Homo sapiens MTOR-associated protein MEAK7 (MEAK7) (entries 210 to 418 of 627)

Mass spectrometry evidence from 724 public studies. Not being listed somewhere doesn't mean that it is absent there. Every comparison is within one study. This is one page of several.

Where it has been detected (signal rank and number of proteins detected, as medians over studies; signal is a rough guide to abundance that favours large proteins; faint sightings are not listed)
neural progenitor cells	no. 2800 of 7300 (3 studies, 1900 to 3200)
stem cell-derived islets	no. 2300 of 4700 (1 study)
mature monocyte-derived dendritic cells	no. 2000 of 3800 (1 study)
placenta	no. 1700 of 2500 (1 study)
brain endothelial cells	no. 3100 of 8500 (1 study)
urine	no. 1600 of 2300 (1 study)
kidney endothelial cells	no. 3100 of 8500 (1 study)
myotubes	no. 2300 of 4800 (1 study)
esophagus	no. 2300 of 4600 (4 studies, 1400 to 3200)
OVSAHO cells	no. 2400 of 5000 (1 study)
glioblastoma primary cells	no. 1900 of 3200 (1 study)
neural stem cell spheroids	no. 1700 of 2600 (1 study)
NCH82 cells	no. 1700 of 2600 (1 study)
A549 cells	no. 2700 of 6400 (25 studies, middle half 2300 to 3000)
HFFF-TERT fibroblasts (Homo sapiens with Human betaherpesvirus 5)	no. 2800 of 7000 (2 studies, 2500 to 3100)
PL45 cells	no. 1700 of 2500 (1 study)
lung endothelial cells	no. 3100 of 8500 (1 study)
prostate cancer organoids	no. 2900 of 7100 (1 study)
Expi293F cells	no. 2000 of 3400 (1 study)
SNU-C5 cells (Homo sapiens with Escherichia coli)	no. 3200 of 9100 (1 study)
urothelial tumoroids	no. 2100 of 3800 (1 study)
ACH-3P cells	no. 1700 of 2600 (1 study)
perirhinal cortex	no. 2400 of 4900 (1 study)
OVCAR-8 cells	no. 2700 of 6300 (2 studies, 2000 to 3400)
A549 cells (Homo sapiens with Human adenovirus C serotype 5)	no. 2600 of 5600 (1 study)
hippocampus	no. 2500 of 5300 (1 study)
KURAMOCHI cells	no. 2400 of 5100 (1 study)
cardiac endothelial cells	no. 3100 of 8400 (1 study)
telencephalic organoids	no. 2600 of 5900 (1 study)
neutrophils	no. 1800 of 2900 (1 study)
mature monocyte-derived dendritic cells (Homo sapiens with human herpesvirus 2)	no. 2100 of 3800 (1 study)
pancreatic duct-like organoids	no. 2200 of 4200 (1 study)
A375 cells	no. 2600 of 5600 (10 studies, middle half 2000 to 3400)
SEM cells	no. 3200 of 8100 (1 study)
HFFF-TERT fibroblasts (Homo sapiens with human cytomegalovirus)	no. 2700 of 5800 (1 study)
trophectoderm-like cells	no. 3300 of 8600 (1 study)
H4 cells	no. 2500 of 5100 (1 study)
glioblastoma cells	no. 3300 of 8700 (2 studies, 2800 to 3800)
lung tumor	no. 2700 of 5900 (2 studies, 2700 to 2800)
iPSC-derived cardiomyocytes	no. 2900 of 6500 (3 studies, 2500 to 3600)
embryonic stem cells	no. 3400 of 9000 (3 studies, 3400 to 4600)
DLD-1 cells	no. 3200 of 7800 (4 studies, 2500 to 3200)
AC16 cells (Homo sapiens with Severe acute respiratory syndrome coronavirus 2)	no. 2400 of 4400 (1 study)
PNT1A cells	no. 2600 of 5300 (1 study)
SNU-C5 cells	no. 3200 of 8000 (1 study)
cultured adipocytes	no. 2800 of 6000 (1 study)
bladder cancer cell lines	no. 2600 of 4900 (1 study)
monocyte-derived mature dendritic cells	no. 2300 of 3900 (1 study)
A549 cells (Homo sapiens with Simian adenovirus Y25 with Severe acute respiratory syndrome coronavirus 2)	no. 2900 of 6400 (1 study)
iPSC-derived cardiomyocyte differentiation culture	no. 2400 of 4400 (1 study)
PEO1 cells	no. 2900 of 6300 (1 study)
lung adenocarcinoma cells	no. 3100 of 7100 (2 studies, 2100 to 4200)
brainstem	no. 2400 of 4000 (1 study)
MCF7 and T47D cells	no. 3200 of 7400 (1 study)
prostate cancer cells	no. 3400 of 8400 (2 studies, 2200 to 4600)
IGROV1 cells	no. 2700 of 5200 (1 study)
metastatic pancreatic ductal adenocarcinoma tumor	no. 3100 of 7000 (1 study)
EA.hy926 cells	no. 3300 of 7900 (2 studies, 3200 to 3400)
articular chondrocytes	no. 3200 of 7200 (1 study)
HEK293T cells	no. 2900 of 5800 (27 studies, middle half 2500 to 3500)
iPSC-derived podocytes	no. 2200 of 3400 (1 study)
MD55A3 cells	no. 3300 of 7700 (1 study)
ABC-1 cells	no. 2200 of 3300 (1 study)
MelJuSo cells	no. 2700 of 5000 (2 studies, 1800 to 3600)
skull bone marrow	no. 2500 of 4300 (1 study)
tumor pericytes	no. 2800 of 5600 (1 study)
iPS cells	no. 2500 of 4300 (3 studies, 2100 to 3600)
ECRF24 cells	no. 2200 of 3300 (1 study)
granulosa cells	no. 2600 of 4600 (1 study)
pancreatic cancer cell lines	no. 2300 of 3500 (1 study)
HPAC cells	no. 3000 of 6100 (1 study)
colorectal cancer organoids	no. 3000 of 6300 (2 studies, 2000 to 4100)
giant cell tumor of bone cells	no. 3200 of 7000 (1 study)
AML cells	no. 3100 of 6600 (1 study)
aortic endothelial cells	no. 3600 of 8600 (1 study)
A549 cells (Homo sapiens with Severe acute respiratory syndrome coronavirus 2)	no. 2300 of 3600 (3 studies, 1600 to 2500)
HepG2 cells	no. 3300 of 7400 (14 studies, middle half 3100 to 3900)
ovarian tumor	no. 3300 of 7300 (3 studies, 3300 to 5000)
pancreatic tumor	no. 3500 of 8200 (2 studies, 2600 to 4400)
A549-ACE2 cells (Homo sapiens with Severe acute respiratory syndrome-related coronavirus)	no. 2900 of 5700 (1 study)
platelets	no. 2300 of 3500 (3 studies, 1500 to 2300)
Ishikawa cells	no. 3200 of 6800 (1 study)
thoracic aorta	no. 3200 of 6800 (1 study)
monocyte-derived mature dendritic cells (Homo sapiens with Human alphaherpesvirus 2)	no. 2400 of 3900 (1 study)
oral squamous cell carcinoma	no. 2700 of 4600 (1 study)
stem cell-derived cardiomyocyte aggregates	no. 2500 of 4000 (1 study)
HFFF2 cells (Homo sapiens with Human betaherpesvirus 5)	no. 3300 of 6800 (1 study)
skin tumor	no. 3200 of 6500 (1 study)
brain microvascular endothelial cells	no. 3200 of 6500 (2 studies, 2900 to 3500)
induced pluripotent stem cells	no. 3500 of 7800 (11 studies, middle half 3100 to 3600)
SK-MEL-28 cells	no. 4100 of 11000 (1 study)
breast tumor	no. 3000 of 5800 (2 studies, 2100 to 3900)
HUVEC	no. 3500 of 7500 (4 studies, 2700 to 3700)
low-grade serous ovarian carcinoma cell lines	no. 3000 of 5500 (1 study)
sperm	no. 3300 of 6800 (2 studies, 3000 to 3600)
femoral artery	no. 2400 of 3600 (1 study)
bile duct	no. 2700 of 4600 (1 study)
CuFi-5 cells	no. 2400 of 3700 (1 study)
skin	no. 2400 of 3400 (5 studies, 2100 to 3200)
3D bone model	no. 2300 of 3300 (1 study)
Hs 578T cells	no. 3000 of 5600 (2 studies, 2400 to 3700)
entorhinal cortex	no. 2800 of 4800 (1 study)
ovarian clear cell carcinoma cells	no. 3200 of 6100 (1 study)
THP-1 macrophages (Homo sapiens with Vaccinia virus)	no. 3400 of 7200 (1 study)
BeWo b30 cells	no. 2600 of 4000 (1 study)
HT-29 cells	no. 3900 of 9400 (2 studies, 3600 to 4200)
PANC-1 cells	no. 3600 of 7800 (3 studies, 2100 to 5000)
DKFZ-BT40 cells	no. 3100 of 5600 (1 study)
mammary epithelial and breast cancer cell lines	no. 2700 of 4300 (1 study)
NCI-H660 cells	no. 4000 of 9500 (1 study)
Calu-3 cells (Homo sapiens with Severe acute respiratory syndrome coronavirus 2)	no. 3500 of 7400 (4 studies, 2400 to 4800)
MFM223 and MDA-MB-231 cells	no. 3400 of 6900 (1 study)
fibroblasts (Homo sapiens with Murine respirovirus)	no. 3500 of 7300 (1 study)
dentate gyrus	no. 2900 of 4900 (1 study)
HMy2.C1R cells	no. 3600 of 7700 (1 study)
DKFZ-BT66 cells	no. 3100 of 5700 (1 study)
neurons	no. 3100 of 5800 (1 study)
temporal cortex	no. 3000 of 5300 (1 study)
endothelial cells	no. 2700 of 4300 (1 study)
lung	no. 3600 of 7300 (4 studies, 3100 to 4100)
kidney	no. 2800 of 4500 (1 study)
RC-K8 cells	no. 3700 of 7800 (1 study)
embryoid bodies	no. 3600 of 7200 (1 study)
pancreatic cancer cells	no. 3500 of 7000 (2 studies, 3200 to 3800)
iPSC-derived astrocytes (Homo sapiens with JC polyomavirus)	no. 3700 of 7600 (1 study)
K562 cells	no. 3400 of 6500 (16 studies, middle half 2900 to 3700)
brain	no. 2900 of 4900 (4 studies, 2300 to 3300)
MIA PaCa-2 cells	no. 3300 of 6100 (5 studies, 2600 to 3700)
monocyte-derived macrophages	no. 3200 of 5800 (5 studies, 2100 to 4500)
THP-1 macrophages	no. 3200 of 5600 (3 studies, 2000 to 3800)
frontal cortex	no. 3100 of 5500 (2 studies, 2900 to 3400)
pelvis bone marrow	no. 3100 of 5500 (1 study)
Caco-2 cells	no. 2900 of 4500 (5 studies, 1800 to 3400)
Calu-3 cells	no. 3700 of 7400 (2 studies, 3100 to 4300)
A549-ACE2 cells (Homo sapiens with Severe acute respiratory syndrome coronavirus 2)	no. 3200 of 5700 (3 studies, 3200 to 4100)
A549-ACE2 cells	no. 3200 of 5700 (3 studies, 3100 to 4200)
TT cells	no. 3900 of 8100 (1 study)
UM-UC-3 cells	no. 3100 of 5200 (1 study)
A673 cells	no. 3300 of 5900 (2 studies, 3200 to 3500)
Huh7 cells	no. 4100 of 9000 (4 studies, 4000 to 4800)
COR-L24 cells	no. 4000 of 8500 (1 study)
astrocytes	no. 3200 of 5600 (1 study)
double-positive cells	no. 3300 of 5800 (1 study)
RKO cells	no. 3700 of 7100 (4 studies, 3400 to 4800)
nasal epithelium ALI culture (Homo sapiens with Severe acute respiratory syndrome coronavirus 2)	no. 2900 of 4300 (1 study)
LM3 cells	no. 3200 of 5300 (1 study)
SH-SY5Y cells	no. 3900 of 8000 (10 studies, middle half 3700 to 4300)
THP-1 cells	no. 3700 of 7100 (1 study)
osteosarcoma cells	no. 3700 of 7100 (1 study)
HEK293 cells	no. 3700 of 7100 (28 studies, middle half 3200 to 4500)
HEK293A cells	no. 2900 of 4400 (1 study)
nasal epithelium ALI culture	no. 2900 of 4300 (1 study)
dermal microvascular endothelial cells	no. 3700 of 6700 (2 studies, 3300 to 4100)
substantia nigra	no. 3200 of 5200 (1 study)
jejunal enteroids	no. 3700 of 6700 (1 study)
A2780 cells	no. 3500 of 6100 (2 studies, 2300 to 4700)
HepAD38 cells	no. 3000 of 4400 (1 study)
LS180 cells	no. 4700 of 11000 (1 study)
pleura	no. 3400 of 5500 (1 study)
HLE-B3 cells	no. 3100 of 4600 (1 study)
fibroblasts (Homo sapiens with human cytomegalovirus)	no. 3700 of 6600 (1 study)
SCC13 cells	no. 3000 of 4400 (1 study)
medulloblastoma	no. 4000 of 7700 (2 studies, 3100 to 4900)
cultured cancer cells	no. 4200 of 8300 (1 study)
pericytes	no. 3700 of 6500 (1 study)
AMO-1 cells	no. 3300 of 5300 (1 study)
143B cells	no. 3100 of 4500 (1 study)
Caco-2 cells (Homo sapiens with Severe acute respiratory syndrome coronavirus 2)	no. 3400 of 5200 (3 studies, 3100 to 3400)
microglia	no. 4000 of 7200 (1 study)
kidney cortex	no. 3700 of 6200 (1 study)
anterior lens capsule	no. 3400 of 5500 (1 study)
22Rv1 cells	no. 4000 of 7300 (1 study)
SK-MEL-2 cells	no. 3800 of 6600 (1 study)
astrocytes (Homo sapiens with Severe acute respiratory syndrome coronavirus 2)	no. 3500 of 5600 (1 study)
A549-hACE2 cells (Homo sapiens with Severe acute respiratory syndrome coronavirus 2)	no. 3900 of 6700 (1 study)
A549-hACE2 cells	no. 3900 of 6700 (1 study)
JeKo-1 cells	no. 3500 of 5500 (1 study)
testis	no. 3600 of 5700 (1 study)
VL-17A cells	no. 3800 of 6100 (1 study)
liver metastasis	no. 4000 of 7000 (1 study)
jejunal enterocytes	no. 3800 of 6200 (1 study)
pancreatic stroma	no. 3600 of 5300 (1 study)
NT2-D1 cells	no. 3500 of 5000 (1 study)
WM239A cells	no. 4100 of 7200 (1 study)
Ramos cells	no. 4000 of 6600 (1 study)
astrocytes (Homo sapiens with Human immunodeficiency virus 1 with Severe acute respiratory syndrome coronavirus 2)	no. 3700 of 5600 (1 study)
colon organoids	no. 3600 of 5400 (2 studies, 2300 to 4900)
SaOS-2 cells	no. 4100 of 7000 (1 study)
aortic smooth muscle cells	no. 3600 of 5300 (1 study)
glioma stem cells	no. 4600 of 8500 (2 studies, 3300 to 5800)
BE(2)-C cells	no. 4300 of 7400 (1 study)
SUM159PT cells	no. 4000 of 6400 (3 studies, 2500 to 4000)
iPSC-derived cardiac cells	no. 4200 of 6800 (1 study)
HCCLM3 cells	no. 3900 of 5800 (1 study)
melanoma	no. 4400 of 7300 (1 study)
H460 cells	no. 4200 of 6500 (1 study)
gastric cancer cell lines	no. 4500 of 7500 (1 study)
LNCaP cells	no. 4300 of 6700 (3 studies, 3300 to 4300)
iPSC-derived retinal pigment epithelium	no. 4500 of 7600 (1 study)
synovial membrane	no. 4400 of 7000 (1 study)
MDA-MB-231-LM2 cells	no. 3900 of 5600 (1 study)
pericytes (Homo sapiens with Severe acute respiratory syndrome coronavirus 2)	no. 4200 of 6500 (1 study)
breast	no. 4000 of 5900 (1 study)
BT-549 cells	no. 4600 of 7500 (1 study)
exocrine pancreas parenchyma	no. 4100 of 5900 (1 study)
pericytes (Homo sapiens with Human immunodeficiency virus 1 with Severe acute respiratory syndrome coronavirus 2)	no. 4300 of 6500 (1 study)
fibroblasts (Homo sapiens with Human betaherpesvirus 5)	no. 4400 of 6900 (1 study)
Ewing sarcoma cells	no. 4600 of 7300 (1 study)
SW620 cells	no. 4800 of 7900 (1 study)